# Probable hydrolase (PA4152), Pseudomonas aeruginosa

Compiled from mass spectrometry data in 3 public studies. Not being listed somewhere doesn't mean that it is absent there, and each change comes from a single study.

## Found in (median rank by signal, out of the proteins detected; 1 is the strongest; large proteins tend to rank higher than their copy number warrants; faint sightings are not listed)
  cultured cells (Pseudomonas aeruginosa with Pseudomonas phage WCHPA-P1) [rank 1800 of 3400 (1 study)]
  cultured cells [rank 2800 of 4100 (1 study)]

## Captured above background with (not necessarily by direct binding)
  streptavidin enrichments of D3 probe-labelled proteins from Pseudomonas aeruginosa PAO1 cells | 20 µM D3 probe enrichment vs DMSO | 6.2× (n=4)
  streptavidin enrichments of D3 probe-labelled proteins from Pseudomonas aeruginosa PAO1 cells | 50 µM D3 probe enrichment vs DMSO | 11× (n=4)
  streptavidin enrichments of D3 probe-labelled proteins from Pseudomonas aeruginosa PAO1 cells | 100 µM D3 probe enrichment vs DMSO | 12× (n=4)